yciN, Protein YciN, Escherichia coli

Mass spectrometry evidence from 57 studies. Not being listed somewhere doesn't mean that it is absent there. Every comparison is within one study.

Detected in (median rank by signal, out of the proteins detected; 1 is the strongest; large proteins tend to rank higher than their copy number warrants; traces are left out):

• cultured cells (Escherichia coli with Escherichia phage hildybeyeler) | no. 490 of 2400 (1 study)
• biofilm | no. 530 of 2100 (2 studies, 420 to 650)
• cultured cells (Escherichia coli with Eggerthella lenta) | no. 550 of 1300 (1 study)
• cultured cells | no. 690 of 1900 (49 studies, middle half 520 to 920)
• cultured cells (Escherichia coli with Escherichia virus T7) | no. 1000 of 2700 (1 study)
• cultured cells (Escherichia coli with Piromyces finnis) | no. 1100 of 1600 (1 study)

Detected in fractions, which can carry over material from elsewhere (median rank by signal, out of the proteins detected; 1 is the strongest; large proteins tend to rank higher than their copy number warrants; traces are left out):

• cultured cells, insoluble fraction | no. 570 of 2200 (1 study)
• cultured cells, soluble fraction | no. 610 of 2100 (1 study)

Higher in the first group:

• editing-deficient IleRS vs wild-type IleRS, both with clpB deletion and valine added — Escherichia coli K-12 cells — 1.9-fold (n=4)
• editing-deficient IleRS vs wild-type IleRS, both with clpB deletion and norvaline added — Escherichia coli K-12 cells — 2.1-fold (n=4)
• valine added vs no addition, editing-deficient IleRS with clpB deletion — Escherichia coli K-12 cells — 2-fold (n=4)
• norvaline added vs no addition, editing-deficient IleRS with clpB deletion — Escherichia coli K-12 cells — 2.5-fold (n=4); this study has 2 more such comparisons
• exponential phase vs lag phase — Escherichia coli K-12 DH5α cells grown in M9LB medium — 1.5-fold (n=3)
• glucose plus casamino acids vs glucose only, wild type — Escherichia coli BW25113 cells grown in M9 minimal medium — 2-fold (n=3)
• glucose plus casamino acids vs glucose only, strain LY177 — Escherichia coli cells grown in M9 minimal medium — 1.7-fold (n=3)

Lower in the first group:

• 90 min outgrowth vs stationary phase (0 min) — Escherichia coli K-12 cells growing in LB — 3.2-fold (n=2)
• 5x rnpA49 amplification vs rnpA49 parent, both at 30 C — Escherichia coli K-12 MG1655 cultures — 1.5-fold (n=2)
• 5x rnpA49 amplification vs rnpA49 parent, both at 40 C — Escherichia coli K-12 MG1655 cultures — 1.5-fold (n=2)
• K4M* strain vs K4e parental strain, during mevalonate production — engineered formatotrophic Escherichia coli K4 strains carrying the mevalonate pathway plasmid — 2.6-fold (n=4)
• evolved K4Me1 vs K4e parental strain, during mevalonate production — engineered formatotrophic Escherichia coli K4 strains carrying the mevalonate pathway plasmid — 4.9-fold (n=4)
• evolved K4Me2 vs K4e parental strain, during mevalonate production — engineered formatotrophic Escherichia coli K4 strains carrying the mevalonate pathway plasmid — quantified only in K4e parent (n=4)

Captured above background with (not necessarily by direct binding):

• Resc4 pull-down vs column without bait — soluble lysate of Escherichia coli on Ni-NTA columns — quantified only in Resc4 bait (n=2)

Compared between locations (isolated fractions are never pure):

• Tris/Triton X-100-soluble fraction vs Tris-soluble fraction — Escherichia coli K-12 MG1655 cells grown in LB to early stationary phase — quantified only in Tris-soluble (n=3)